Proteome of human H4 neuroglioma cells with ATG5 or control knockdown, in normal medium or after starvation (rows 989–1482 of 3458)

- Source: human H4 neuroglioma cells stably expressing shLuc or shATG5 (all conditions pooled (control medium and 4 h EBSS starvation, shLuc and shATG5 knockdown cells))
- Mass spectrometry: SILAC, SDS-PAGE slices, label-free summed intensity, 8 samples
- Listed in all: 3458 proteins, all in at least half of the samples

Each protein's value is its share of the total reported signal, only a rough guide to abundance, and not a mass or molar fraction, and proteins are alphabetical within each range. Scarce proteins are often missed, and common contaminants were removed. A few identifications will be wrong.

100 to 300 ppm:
gene name	accession	name
AFG3L2	Q9Y4W6	Mitochondrial inner membrane m-AAA protease component AFG3L2
CAPNS1	P04632	Calpain small subunit 1
EWSR1	Q01844	RNA-binding protein EWS
GDA	Q9Y2T3	Guanine deaminase
GORASP2	Q9H8Y8	Golgi reassembly-stacking protein 2
LARP1	Q6PKG0	La-related protein 1
PPM1G	O15355	Protein phosphatase 1G
SLC25A24	Q6NUK1	Mitochondrial adenyl nucleotide antiporter SLC25A24
UQCRFS1/UQCRFS1P1	P47985	Cytochrome b-c1 complex subunit Rieske, mitochondrial

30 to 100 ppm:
gene name	protein id	name
ABCF2	Q9UG63	ATP-binding cassette sub-family F member 2
ABHD10	Q9NUJ1	Palmitoyl-protein thioesterase ABHD10, mitochondrial
ABHD14B	Q96IU4	Putative protein-lysine deacylase ABHD14B
ACACA	Q13085	Acetyl-CoA carboxylase 1
ACAD9	Q9H845	Complex I assembly factor ACAD9, mitochondrial
ACOT9	Q9Y305	Acyl-coenzyme A thioesterase 9, mitochondrial
ACTL6A	O96019	Actin-like protein 6A
ACTR1A	P61163	Alpha-centractin
ADAR	P55265	Double-stranded RNA-specific adenosine deaminase
ADH5	P11766	Alcohol dehydrogenase class-3
ADK	P55263	Adenosine kinase
ADRM1	Q16186	Proteasomal ubiquitin receptor ADRM1
AGFG1	P52594	Arf-GAP domain and FG repeat-containing protein 1
AK3	Q9UIJ7	GTP:AMP phosphotransferase AK3, mitochondrial
AKR1C1	Q04828	Aldo-keto reductase family 1 member C1
AP1G1	O43747	AP-1 complex subunit gamma-1
AP1M1	Q9BXS5	AP-1 complex subunit mu-1
AP2A1	O95782	AP-2 complex subunit alpha-1
AP3B1	O00203	AP-3 complex subunit beta-1
AP3D1	O14617	AP-3 complex subunit delta-1
AP3M1	Q9Y2T2	AP-3 complex subunit mu-1
APEH	P13798	Acylamino-acid-releasing enzyme
ARHGAP1	Q07960	Rho GTPase-activating protein 1
ARL1	P40616	ADP-ribosylation factor-like protein 1
ARL3	P36405	ADP-ribosylation factor-like protein 3
ARL6IP5	O75915	PRA1 family protein 3
ARPC5	O15511	Actin-related protein 2/3 complex subunit 5
ATAD1	Q8NBU5	Outer mitochondrial transmembrane helix translocase
ATG3	Q9NT62	Ubiquitin-like-conjugating enzyme ATG3
ATP1B1	P05026	Sodium/potassium-transporting ATPase subunit beta-1
ATP6V1B2	P21281	V-type proton ATPase subunit B, brain isoform
ATXN10	Q9UBB4	Ataxin-10
B2M	P61769	Beta-2-microglobulin
B4GALT1	P15291	Beta-1,4-galactosyltransferase 1
BAG3	O95817	BAG family molecular chaperone regulator 3
BAG6	P46379	Large proline-rich protein BAG6
BANF1	O75531	Barrier-to-autointegration factor
BCLAF1	Q9NYF8	Bcl-2-associated transcription factor 1
BPNT1	O95861	3'(2'),5'-bisphosphate nucleotidase 1
BRIX1	Q8TDN6	Ribosome biogenesis protein BRX1 homolog
BROX	Q5VW32	BRO1 domain-containing protein BROX
BZW2	Q9Y6E2	eIF5-mimic protein 1
CAPN1	P07384	Calpain-1 catalytic subunit
CAPN6	Q9Y6Q1	Calpain-6
CAPZA2	P47755	F-actin-capping protein subunit alpha-2
CARS2	Q9HA77	Probable cysteine--tRNA ligase, mitochondrial
CCAR1	Q8IX12	Cell division cycle and apoptosis regulator protein 1
CCAR2	Q8N163	Cell cycle and apoptosis regulator protein 2
CCDC124	Q96CT7	Coiled-coil domain-containing protein 124
CCDC51	Q96ER9	Mitochondrial potassium channel
CCN1	O00622	CCN family member 1
CD44	P16070	CD44 antigen
CD59	P13987	CD59 glycoprotein
CDC5L	Q99459	Cell division cycle 5-like protein
CDV3	Q9UKY7	Protein CDV3 homolog
CELF1	Q92879	CUGBP Elav-like family member 1
CFL2	Q9Y281	Cofilin-2
CHD4	Q14839	Chromodomain-helicase-DNA-binding protein 4
CHMP4B	Q9H444	Charged multivesicular body protein 4b
CIAPIN1	Q6FI81	Anamorsin
CISD1	Q9NZ45	CDGSH iron-sulfur domain-containing protein 1
CISD2	Q8N5K1	CDGSH iron-sulfur domain-containing protein 2
CLINT1	Q14677	Clathrin interactor 1
CLIP1	P30622	CAP-Gly domain-containing linker protein 1
CLPP	Q16740	ATP-dependent Clp protease proteolytic subunit, mitochondrial
CLTA	P09496	Clathrin light chain A
CLUH	O75153	Clustered mitochondria protein homolog
CNDP2	Q96KP4	Cytosolic non-specific dipeptidase
CNP	P09543	2',3'-cyclic-nucleotide 3'-phosphodiesterase
CNTRL	Q7Z7A1	Centriolin
COLGALT1	Q8NBJ5	Procollagen galactosyltransferase 1
COPS6	Q7L5N1	COP9 signalosome complex subunit 6
COPS7A	Q9UBW8	COP9 signalosome complex subunit 7a
COPS8	Q99627	COP9 signalosome complex subunit 8
CORO1B	Q9BR76	Coronin-1B
CORO1C	Q9ULV4	Coronin-1C
CORO7/PAM16	P57737	Coronin-7
COX5B	P10606	Cytochrome c oxidase subunit 5B, mitochondrial
CPNE1	Q99829	Copine-1
CPSF7	Q8N684	Cleavage and polyadenylation specificity factor subunit 7
CRIP1	P50238	Cysteine-rich protein 1
CSNK2A2	P19784	Casein kinase II subunit alpha'
CSNK2B	P67870	Casein kinase II subunit beta
CSTF1	Q05048	Cleavage stimulation factor subunit 1
CTSC	P53634	Dipeptidyl peptidase 1
CUL1	Q13616	Cullin-1
CUL2	Q13617	Cullin-2
CYRIB	Q9NUQ9	CYFIP-related Rac1 interactor B
DAP3	P51398	Small ribosomal subunit protein mS29
DAZAP1	Q96EP5	DAZ-associated protein 1
DBI	P07108	Acyl-CoA-binding protein
DBT	P11182	Lipoamide acyltransferase component of branched-chain alpha-keto acid dehydrogenase complex, mitochondrial
DCPS	Q96C86	m7GpppX diphosphatase
DDAH1	O94760	N(G),N(G)-dimethylarginine dimethylaminohydrolase 1
DDX19A/DDX19B	Q9NUU7	ATP-dependent RNA helicase DDX19A
DDX23	Q9BUQ8	Probable ATP-dependent RNA helicase DDX23
DDX39A	O00148	ATP-dependent RNA helicase DDX39A
DDX42	Q86XP3	ATP-dependent RNA helicase DDX42
DDX47	Q9H0S4	Probable ATP-dependent RNA helicase DDX47
DECR1	Q16698	2,4-dienoyl-CoA reductase [(3E)-enoyl-CoA-producing], mitochondrial
DHPS	P49366	Deoxyhypusine synthase
DHRS7	Q9Y394	Dehydrogenase/reductase SDR family member 7
DHX30	Q7L2E3	ATP-dependent RNA helicase DHX30
DIS3	Q9Y2L1	Exosome complex exonuclease RRP44
DNAJA2	O60884	DnaJ homolog subfamily A member 2
DNAJB4	Q9UDY4	DnaJ homolog subfamily B member 4
DNAJC11	Q9NVH1	DnaJ homolog subfamily C member 11
DNAJC9	Q8WXX5	DnaJ homolog subfamily C member 9
DNPH1	O43598	5-hydroxymethyl-dUMP N-hydrolase
DPM1	O60762	Dolichol-phosphate mannosyltransferase subunit 1
DPP3	Q9NY33	Dipeptidyl peptidase 3
DSG2	Q14126	Desmoglein-2
DUSP3	P51452	Dual specificity protein phosphatase 3
DYNC1I2	Q13409	Cytoplasmic dynein 1 intermediate chain 2
DYNC1LI2	O43237	Cytoplasmic dynein 1 light intermediate chain 2
DYNLRB1/DYNLRB2	Q9NP97	Dynein light chain roadblock-type 1
ECI2	O75521	Enoyl-CoA delta isomerase 2
EDC4	Q6P2E9	Enhancer of mRNA-decapping protein 4
EFHD2	Q96C19	EF-hand domain-containing protein D2
EGFR	P00533	Epidermal growth factor receptor
EHD1	Q9H4M9	EH domain-containing protein 1
EIF2AK2	P19525	Interferon-induced, double-stranded RNA-activated protein kinase
EIF2B1	Q14232	Translation initiation factor eIF2B subunit alpha
EIF2B2	P49770	Translation initiation factor eIF2B subunit beta
EIF3J	O75822	Eukaryotic translation initiation factor 3 subunit J
EIF3K	Q9UBQ5	Eukaryotic translation initiation factor 3 subunit K
EIF4E	P06730	Eukaryotic translation initiation factor 4E
ELOB	Q15370	Elongin-B
ELOC	Q15369	Elongin-C
EMC1	Q8N766	ER membrane protein complex subunit 1
EMD	P50402	Emerin
EMG1	Q92979	Ribosomal RNA small subunit methyltransferase NEP1
EMILIN1	Q9Y6C2	EMILIN-1
ENAH	Q8N8S7	Protein enabled homolog
ENOPH1	Q9UHY7	Enolase-phosphatase E1
EPB41L1	Q9H4G0	Band 4.1-like protein 1
ERLIN2	O94905	Erlin-2
ERMP1	Q7Z2K6	Endoplasmic reticulum metallopeptidase 1
ESD	P10768	S-formylglutathione hydrolase
EXOC7	Q9UPT5	Exocyst complex component 7
EXOSC2	Q13868	Exosome complex component RRP4
EXOSC4	Q9NPD3	Exosome complex component RRP41
FABP5	Q01469	Fatty acid-binding protein 5
FAF2	Q96CS3	FAS-associated factor 2
FAM120A	Q9NZB2	Constitutive coactivator of PPAR-gamma-like protein 1
FAM162A	Q96A26	Protein FAM162A
FAM50A	Q14320	Protein FAM50A
FAM98A	Q8NCA5	Protein FAM98A
FANCI	Q9NVI1	Fanconi anemia group I protein
FBL	P22087	rRNA 2'-O-methyltransferase fibrillarin
FBXO2	Q9UK22	F-box only protein 2
FERMT2	Q96AC1	Fermitin family homolog 2
FIS1	Q9Y3D6	Mitochondrial fission 1 protein
FKBP10	Q96AY3	Peptidyl-prolyl cis-trans isomerase FKBP10
FKBP1A	P62942	Peptidyl-prolyl cis-trans isomerase FKBP1A
FKBP2	P26885	Peptidyl-prolyl cis-trans isomerase FKBP2
FKBP8	Q14318	Peptidyl-prolyl cis-trans isomerase FKBP8
FLII	Q13045	Protein flightless-1 homolog
FLYWCH2	Q96CP2	FLYWCH family member 2
FTL	P02792	Ferritin light chain
FUBP3	Q96I24	Far upstream element-binding protein 3
FXR1	P51114	RNA-binding protein FXR1
GAPVD1	Q14C86	GTPase-activating protein and VPS9 domain-containing protein 1
GATD3	P0DPI2	Glutamine amidotransferase-like class 1 domain-containing protein 3, mitochondrial
GDI1	P31150	Rab GDP dissociation inhibitor alpha
GFM1	Q96RP9	Elongation factor G, mitochondrial
GLRX	P35754	Glutaredoxin-1
GMDS	O60547	GDP-mannose 4,6 dehydratase
GNAS	P63092	Guanine nucleotide-binding protein G(s) subunit alpha isoforms short
GNB2	P62879	Guanine nucleotide-binding protein G(I)/G(S)/G(T) subunit beta-2
GNG12	Q9UBI6	Guanine nucleotide-binding protein G(I)/G(S)/G(O) subunit gamma-12
GNL3	Q9BVP2	Guanine nucleotide-binding protein-like 3
GNPDA1	P46926	Glucosamine-6-phosphate deaminase 1
GRPEL1	Q9HAV7	GrpE protein homolog 1, mitochondrial
GRSF1	Q12849	G-rich sequence factor 1
GSN	P06396	Gelsolin
GSTK1	Q9Y2Q3	Glutathione S-transferase kappa 1
GTF2F2	P13984	General transcription factor IIF subunit 2
GTF2I	P78347	General transcription factor II-I
HACD3	Q9P035	Very-long-chain (3R)-3-hydroxyacyl-CoA dehydratase 3
HACL1	Q9UJ83	2-hydroxyacyl-CoA lyase 1
HCFC1	A6NEM2	Host cell factor 1
HDAC2	Q92769	Histone deacetylase 2
HDHD5	Q9BXW7	Haloacid dehalogenase-like hydrolase domain-containing 5
HEBP1	Q9NRV9	Heme-binding protein 1
HGH1	Q9BTY7	Protein HGH1 homolog
HGS	O14964	Hepatocyte growth factor-regulated tyrosine kinase substrate
HINT2	Q9BX68	Adenosine 5'-monophosphoramidase HINT2
HK1	P19367	Hexokinase-1
HLA-C	P10321	HLA class I histocompatibility antigen, C alpha chain
HM13	Q8TCT9	Signal peptide peptidase
HMGB3	O15347	High mobility group protein B3
HMOX1	P09601	Heme oxygenase 1
HNRNPDL	O14979	Heterogeneous nuclear ribonucleoprotein D-like
HP1BP3	Q5SSJ5	Heterochromatin protein 1-binding protein 3
HPCAL1/HPCA	P37235	Hippocalcin-like protein 1
HPDL	Q96IR7	4-hydroxyphenylpyruvate dioxygenase-like protein
HSD17B11	Q8NBQ5	Estradiol 17-beta-dehydrogenase 11
HSD17B12	Q53GQ0	Very-long-chain 3-oxoacyl-CoA reductase
HSPA4L	O95757	Heat shock 70 kDa protein 4L
HSPBP1	Q9NZL4	Hsp70-binding protein 1
HTATIP2	Q9BUP3	Protein HTATIP2
IDH2	P48735	Isocitrate dehydrogenase [NADP], mitochondrial
IDH3B	O43837	Isocitrate dehydrogenase [NAD] subunit beta, mitochondrial
IER3IP1	Q9Y5U9	Immediate early response 3-interacting protein 1
IGF2BP3	O00425	Insulin-like growth factor 2 mRNA-binding protein 3
IGF2R	P11717	Cation-independent mannose-6-phosphate receptor
IL18	Q14116	Interleukin-18
ILKAP	Q9H0C8	Integrin-linked kinase-associated serine/threonine phosphatase 2C
IMPA1	P29218	Inositol monophosphatase 1
IMPA2	O14732	Inositol monophosphatase 2
IMPDH1	P20839	Inosine-5'-monophosphate dehydrogenase 1
INF2	Q27J81	Inverted formin-2
IQGAP2	Q13576	Ras GTPase-activating-like protein IQGAP2
ISG15	P05161	Ubiquitin-like protein ISG15
ITGAV	P06756	Integrin alpha-V
ITPA	Q9BY32	Inosine triphosphate pyrophosphatase
KPNA3	O00505	Importin subunit alpha-4
KPNA6	O60684	Importin subunit alpha-7
LBR	Q14739	Delta(14)-sterol reductase LBR
LIMA1	Q9UHB6	LIM domain and actin-binding protein 1
LIN7C/LIN7A	Q9NUP9	Protein lin-7 homolog C
LMNB2	Q03252	Lamin-B2
LRRFIP1	Q32MZ4	Leucine-rich repeat flightless-interacting protein 1
LSM2	Q9Y333	U6 snRNA-associated Sm-like protein LSm2
LSM3	P62310	U6 snRNA-associated Sm-like protein LSm3
LUC7L3	O95232	Luc7-like protein 3
LYPLA1	O75608	Acyl-protein thioesterase 1
MACROH2A1	O75367	Core histone macro-H2A.1
MAGOHB	Q96A72	Protein mago nashi homolog 2
MAZ	P56270	Myc-associated zinc finger protein
MBNL1	Q9NR56	Muscleblind-like protein 1
MCAM	P43121	Cell surface glycoprotein MUC18
MCTS1	Q9ULC4	Malignant T-cell-amplified sequence 1
ME1	P48163	NADP-dependent malic enzyme
MESD	Q14696	LRP chaperone MESD
METAP2	P50579	Methionine aminopeptidase 2
MGST3	O14880	Glutathione S-transferase 3, mitochondrial
MIX23	Q4VC31	Protein MIX23
MMS19	Q96T76	MMS19 nucleotide excision repair protein homolog
MOGS	Q13724	Mannosyl-oligosaccharide glucosidase
MOV10	Q9HCE1	Helicase MOV-10
MPST	P25325	3-mercaptopyruvate sulfurtransferase
MRE11	P49959	Double-strand break repair protein MRE11
MRI1	Q9BV20	Methylthioribose-1-phosphate isomerase
MRPL39	Q9NYK5	Large ribosomal subunit protein mL39
MRPS27	Q92552	Small ribosomal subunit protein mS27
MRPS31	Q92665	Small ribosomal subunit protein mS31
MRPS34	P82930	Small ribosomal subunit protein mS34
MRTO4	Q9UKD2	mRNA turnover protein 4 homolog
MSTO1	Q9BUK6	Protein misato homolog 1
MTA2	O94776	Metastasis-associated protein MTA2
MTDH	Q86UE4	Protein LYRIC
MTREX	P42285	Exosome RNA helicase MTR4
MTX1	Q13505	Metaxin-1
MTX2	O75431	Metaxin-2
MUC16	Q8WXI7	Mucin-16
MYG1	Q9HB07	MYG1 exonuclease
MYL12A/MYL12B/MYL9	P19105	Myosin regulatory light chain 12A
MYO1E	Q12965	Unconventional myosin-Ie
MYPN	Q86TC9	Myopalladin
NAA10	P41227	N-alpha-acetyltransferase 10
NAA25	Q14CX7	N-alpha-acetyltransferase 25, NatB auxiliary subunit
NAE1	Q13564	NEDD8-activating enzyme E1 regulatory subunit
NAGK	Q9UJ70	N-acetyl-D-glucosamine kinase
NCAPD2	Q15021	Condensin complex subunit 1
NCAPG	Q9BPX3	Condensin complex subunit 3
NCLN	Q969V3	BOS complex subunit NCLN
NCSTN	Q92542	Nicastrin
NDRG1	Q92597	Protein NDRG1
NDUFA4	O00483	Cytochrome c oxidase subunit NDUFA4
NDUFA5	Q16718	NADH dehydrogenase [ubiquinone] 1 alpha subcomplex subunit 5
NDUFA9	Q16795	NADH dehydrogenase [ubiquinone] 1 alpha subcomplex subunit 9, mitochondrial
NDUFAF4	Q9P032	NADH dehydrogenase [ubiquinone] 1 alpha subcomplex assembly factor 4
NDUFS1	P28331	NADH-ubiquinone oxidoreductase 75 kDa subunit, mitochondrial
NHERF1	O14745	Na(+)/H(+) exchange regulatory cofactor NHE-RF1
NIBAN2	Q96TA1	Protein Niban 2
NIPSNAP1	Q9BPW8	Protein NipSnap homolog 1
NIT2	Q9NQR4	Omega-amidase NIT2
NNT	Q13423	NAD(P) transhydrogenase, mitochondrial
NOLC1	Q14978	Nucleolar and coiled-body phosphoprotein 1
NOMO2/NOMO3	Q5JPE7	BOS complex subunit NOMO2
NOP2	P46087	28S rRNA (cytosine(4447)-C(5))-methyltransferase
NPLOC4	Q8TAT6	Nuclear protein localization protein 4 homolog
NRAS/HRAS	P01111	GTPase NRas
NRDC	O43847	Nardilysin
NSDHL	Q15738	Sterol-4-alpha-carboxylate 3-dehydrogenase, decarboxylating
NUCB1	Q02818	Nucleobindin-1
NUP160	Q12769	Nuclear pore complex protein Nup160
NUP214	P35658	Nuclear pore complex protein Nup214
NUP98	P52948	Nuclear pore complex protein Nup98-Nup96
NUTF2	P61970	Nuclear transport factor 2
OPA1	O60313	Dynamin-like GTPase OPA1, mitochondrial
OSBP	P22059	Oxysterol-binding protein 1
PACSIN2	Q9UNF0	Protein kinase C and casein kinase substrate in neurons protein 2
PACSIN3	Q9UKS6	Protein kinase C and casein kinase substrate in neurons protein 3
PAIP1	Q9H074	Polyadenylate-binding protein-interacting protein 1
PAK2	Q13177	Serine/threonine-protein kinase PAK 2
PAPSS1	O43252	Bifunctional 3'-phosphoadenosine 5'-phosphosulfate synthase 1
PBK	Q96KB5	Lymphokine-activated killer T-cell-originated protein kinase
PCBD1	P61457	Pterin-4-alpha-carbinolamine dehydratase
PCNP	Q8WW12	PEST proteolytic signal-containing nuclear protein
PDAP1	Q13442	28 kDa heat- and acid-stable phosphoprotein
PDCD4	Q53EL6	Programmed cell death protein 4
PDS5A	Q29RF7	Sister chromatid cohesion protein PDS5 homolog A
PDS5B	Q9NTI5	Sister chromatid cohesion protein PDS5 homolog B
PELP1	Q8IZL8	Proline-, glutamic acid- and leucine-rich protein 1
PEPD	P12955	Xaa-Pro dipeptidase
PES1	O00541	Pescadillo homolog
PEX11B	O96011	Peroxisomal membrane protein 11B
PFDN1	O60925	Prefoldin subunit 1
PFDN5	Q99471	Prefoldin subunit 5
PFN2	P35080	Profilin-2
PGAM5	Q96HS1	Serine/threonine-protein phosphatase PGAM5, mitochondrial
PGM2	Q96G03	Phosphopentomutase
PICALM	Q13492	Phosphatidylinositol-binding clathrin assembly protein
PITPNB	P48739	Phosphatidylinositol transfer protein beta isoform
PLAA	Q9Y263	Phospholipase A-2-activating protein
PMPCB	O75439	Mitochondrial-processing peptidase subunit beta
PMVK	Q15126	Phosphomevalonate kinase
POFUT1	Q9H488	GDP-fucose protein O-fucosyltransferase 1
POLR2H	P52434	DNA-directed RNA polymerases I, II, and III subunit RPABC3
PON2	Q15165	Serum paraoxonase/arylesterase 2
PPA2	Q9H2U2	Inorganic pyrophosphatase 2, mitochondrial
PPAT	Q06203	Amidophosphoribosyltransferase
PPID	Q08752	Peptidyl-prolyl cis-trans isomerase D
PPIF	P30405	Peptidyl-prolyl cis-trans isomerase F, mitochondrial
PPIH	O43447	Peptidyl-prolyl cis-trans isomerase H
PPME1	Q9Y570	Protein phosphatase methylesterase 1
PPP5C	P53041	Serine/threonine-protein phosphatase 5
PRKAG1	P54619	5'-AMP-activated protein kinase subunit gamma-1
PRPF3	O43395	U4/U6 small nuclear ribonucleoprotein Prp3
PRPF4	O43172	U4/U6 small nuclear ribonucleoprotein Prp4
PRPF40A	O75400	Pre-mRNA-processing factor 40 homolog A
PRPF6	O94906	Pre-mRNA-processing factor 6
PRPSAP2	O60256	Phosphoribosyl pyrophosphate synthase-associated protein 2
PRRC2C	Q9Y520	Protein PRRC2C
PSMD10	O75832	26S proteasome non-ATPase regulatory subunit 10
PSMD9	O00233	26S proteasome non-ATPase regulatory subunit 9
PSMG1	O95456	Proteasome assembly chaperone 1
PSMG2	Q969U7	Proteasome assembly chaperone 2
PSMG3	Q9BT73	Proteasome assembly chaperone 3
PSPC1	Q8WXF1	Paraspeckle component 1
PTGES2	Q9H7Z7	Prostaglandin E synthase 2
PTPN1	P18031	Tyrosine-protein phosphatase non-receptor type 1
PTRHD1	Q6GMV3	Putative peptidyl-tRNA hydrolase PTRHD1
PURA	Q00577	Transcriptional activator protein Pur-alpha
PUS7	Q96PZ0	Pseudouridylate synthase 7 homolog
RAB21	Q9UL25	Ras-related protein Rab-21
RAB8A	P61006	Ras-related protein Rab-8A
RAB9A	P51151	Ras-related protein Rab-9A
RABGGTB	P53611	Geranylgeranyl transferase type-2 subunit beta
RBM12	Q9NTZ6	RNA-binding protein 12
RBM14	Q96PK6	RNA-binding protein 14
RBM39	Q14498	RNA-binding protein 39
RBM8A	Q9Y5S9	RNA-binding protein 8A
RER1	O15258	Protein RER1
REXO2	Q9Y3B8	Oligoribonuclease, mitochondrial
RFC3	P40938	Replication factor C subunit 3
RFC4	P35249	Replication factor C subunit 4
RFC5	P40937	Replication factor C subunit 5
RHEB	Q15382	GTP-binding protein Rheb
RHOB	P62745	Rho-related GTP-binding protein RhoB
RO60	P10155	RNA-binding protein RO60
RPA1	P27694	Replication protein A 70 kDa DNA-binding subunit
RPL37A	P61513	Large ribosomal subunit protein eL43
RPRD1B	Q9NQG5	Regulation of nuclear pre-mRNA domain-containing protein 1B
RPS6KA3	P51812	Ribosomal protein S6 kinase alpha-3
RSL1D1	O76021	Ribosomal L1 domain-containing protein 1
RSU1	Q15404	Ras suppressor protein 1
RTCA	O00442	RNA 3'-terminal phosphate cyclase
SACM1L	Q9NTJ5	Phosphatidylinositol-3-phosphatase SAC1
SAMM50	Q9Y512	Sorting and assembly machinery component 50 homolog
SART3	Q15020	Spliceosome associated factor 3, U4/U6 recycling protein
SCAMP3	O14828	Secretory carrier-associated membrane protein 3
SCARB2	Q14108	Lysosome membrane protein 2
SCFD1	Q8WVM8	Sec1 family domain-containing protein 1
SCO1	O75880	Protein SCO1 homolog, mitochondrial
SDHB	P21912	Succinate dehydrogenase [ubiquinone] iron-sulfur subunit, mitochondrial
SEC11A	P67812	Signal peptidase complex catalytic subunit SEC11A
SEC13	P55735	Protein SEC13 homolog
SERPINB1	P30740	Leukocyte elastase inhibitor
SF1	Q15637	Splicing factor 1
SGTA	O43765	Small glutamine-rich tetratricopeptide repeat-containing protein alpha
SH3GLB1	Q9Y371	Endophilin-B1
SHTN1	A0MZ66	Shootin-1
SIGMAR1	Q99720	Sigma non-opioid intracellular receptor 1
SKIC8	Q9GZS3	Superkiller complex protein 8
SKP1	P63208	S-phase kinase-associated protein 1
SLC16A3	O15427	Monocarboxylate transporter 4
SLC25A12	O75746	Electrogenic aspartate/glutamate antiporter SLC25A12, mitochondrial
SLC25A22	Q9H936	Mitochondrial glutamate carrier 1
SLC25A4	P12235	ADP/ATP translocase 1
SLC27A2	O14975	Long-chain fatty acid transport protein 2
SLC2A1	P11166	Solute carrier family 2, facilitated glucose transporter member 1
SLC39A14	Q15043	Metal cation symporter ZIP14
SLC43A3	Q8NBI5	Equilibrative nucleobase transporter 1
SLC7A11	Q9UPY5	Cystine/glutamate transporter
SLK	Q9H2G2	STE20-like serine/threonine-protein kinase
SMC1A	Q14683	Structural maintenance of chromosomes protein 1A
SMC3	Q9UQE7	Structural maintenance of chromosomes protein 3
SNRPF	P62306	Small nuclear ribonucleoprotein F
SNU13	P55769	NHP2-like protein 1
SNX12	Q9UMY4	Sorting nexin-12
SNX3	O60493	Sorting nexin-3
SORBS2	O94875	Sorbin and SH3 domain-containing protein 2
SPAG9	O60271	C-Jun-amino-terminal kinase-interacting protein 4
SPCS2	Q15005	Signal peptidase complex subunit 2
SRI	P30626	Sorcin
SRP9	P49458	Signal recognition particle 9 kDa protein
SRSF11	Q05519	Serine/arginine-rich splicing factor 11
STOM	P27105	Stomatin
STT3A	P46977	Dolichyl-diphosphooligosaccharide--protein glycosyltransferase subunit STT3A
STT3B	Q8TCJ2	Dolichyl-diphosphooligosaccharide--protein glycosyltransferase subunit STT3B
STUB1	Q9UNE7	E3 ubiquitin-protein ligase CHIP
SUCLA2	Q9P2R7	Succinate--CoA ligase [ADP-forming] subunit beta, mitochondrial
SUGT1	Q9Y2Z0	Protein SGT1 homolog
SUPT5H	O00267	Transcription elongation factor SPT5
SURF4	O15260	Surfeit locus protein 4
SWAP70	Q9UH65	Switch-associated protein 70
SYAP1	Q96A49	Synapse-associated protein 1
SYNGR2	O43760	Synaptogyrin-2
SYPL1	Q16563	Synaptophysin-like protein 1
TBCB	Q99426	Tubulin-folding cofactor B
TBCD	Q9BTW9	Tubulin-specific chaperone D
TBRG4	Q969Z0	FAST kinase domain-containing protein 4
THRAP3	Q9Y2W1	Thyroid hormone receptor-associated protein 3
TIGAR	Q9NQ88	Fructose-2,6-bisphosphatase TIGAR
TIMM50	Q3ZCQ8	Mitochondrial import inner membrane translocase subunit TIM50
TIMM9	Q9Y5J7	Mitochondrial import inner membrane translocase subunit Tim9
TMED7	Q9Y3B3	Transmembrane emp24 domain-containing protein 7
TMEM109	Q9BVC6	Voltage-gated monoatomic cation channel TMEM109
TMEM14C	Q9P0S9	Transmembrane protein 14C
TMOD3	Q9NYL9	Tropomodulin-3
TNFAIP8	O95379	Tumor necrosis factor alpha-induced protein 8
TNPO3	Q9Y5L0	Transportin-3
TOMM20	Q15388	Mitochondrial import receptor subunit TOM20 homolog
TOMM34	Q15785	Mitochondrial import receptor subunit TOM34
TOR1AIP1	Q5JTV8	Torsin-1A-interacting protein 1
TP53RK	Q96S44	EKC/KEOPS complex subunit TP53RK
TPP2	P29144	Tripeptidyl-peptidase 2
TRA2B	P62995	Transformer-2 protein homolog beta
TRMT1	Q9NXH9	tRNA (guanine(26)-N(2))-dimethyltransferase
TRMT10C	Q7L0Y3	tRNA methyltransferase 10 homolog C
TRMT112	Q9UI30	Multifunctional methyltransferase subunit TRM112-like protein
TSFM	P43897	Elongation factor Ts, mitochondrial
TSNAX	Q99598	Translin-associated protein X
TSPO	P30536	Translocator protein
TSR1	Q2NL82	Pre-rRNA-processing protein TSR1 homolog
TTC4	O95801	Tetratricopeptide repeat protein 4
TUBB2A	Q13885	Tubulin beta-2A chain
TUBB3	Q13509	Tubulin beta-3 chain
TUBB4A	P04350	Tubulin beta-4A chain
TWF2	Q6IBS0	Twinfilin-2
U2AF1	Q01081	Splicing factor U2AF 35 kDa subunit
UAP1	Q16222	UDP-N-acetylhexosamine pyrophosphorylase
UBA6	A0AVT1	Ubiquitin-like modifier-activating enzyme 6
UBE2D3	P61077	Ubiquitin-conjugating enzyme E2 D3
UBE2I	P63279	SUMO-conjugating enzyme UBC9
UBLCP1	Q8WVY7	Ubiquitin-like domain-containing CTD phosphatase 1
UBQLN1	Q9UMX0	Ubiquilin-1
UCHL3	P15374	Ubiquitin carboxyl-terminal hydrolase isozyme L3
UCHL5	Q9Y5K5	Ubiquitin carboxyl-terminal hydrolase isozyme L5
UFD1	Q92890	Ubiquitin recognition factor in ER-associated degradation protein 1
UQCRB	P14927	Cytochrome b-c1 complex subunit 7
UQCRH	P07919	Cytochrome b-c1 complex subunit 6, mitochondrial
UQCRQ	O14949	Cytochrome b-c1 complex subunit 8
USP10	Q14694	Ubiquitin carboxyl-terminal hydrolase 10
USP7	Q93009	Ubiquitin carboxyl-terminal hydrolase 7
USP9X/USP9Y	Q93008	Ubiquitin carboxyl-terminal hydrolase 9X
VAMP3	Q15836	Vesicle-associated membrane protein 3
VAMP8	Q9BV40	Vesicle-associated membrane protein 8
VASP	P50552	Vasodilator-stimulated phosphoprotein
VBP1	P61758	Prefoldin subunit 3
VPS13A	Q96RL7	Intermembrane lipid transfer protein VPS13A
VTA1	Q9NP79	Vacuolar protein sorting-associated protein VTA1 homolog
WDR77	Q9BQA1	Methylosome protein WDR77
XPNPEP1	Q9NQW7	Xaa-Pro aminopeptidase 1
XPO7	Q9UIA9	Exportin-7
XRN2	Q9H0D6	5'-3' exoribonuclease 2
YARS2	Q9Y2Z4	Tyrosine--tRNA ligase, mitochondrial
ZC3H15	Q8WU90	Zinc finger CCCH domain-containing protein 15
ZMPSTE24	O75844	CAAX prenyl protease 1 homolog
ZNF207	O43670	BUB3-interacting and GLEBS motif-containing protein ZNF207
ZYX	Q15942	Zyxin